## ACY1 – M20_dimer domain-containing protein, Chlorocebus sabaeus

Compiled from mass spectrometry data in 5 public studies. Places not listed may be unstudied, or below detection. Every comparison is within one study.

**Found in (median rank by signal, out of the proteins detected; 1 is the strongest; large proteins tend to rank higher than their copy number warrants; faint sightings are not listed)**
  Vero E6 cells (Chlorocebus sabaeus with Severe acute respiratory syndrome coronavirus 2) [#890 of 4300 (4 studies, 340 to 2500)]
  COS-7 cells [#1800 of 7900 (1 study)]
  Vero E6 cells [#1700 of 5100 (2 studies, 980 to 2500)]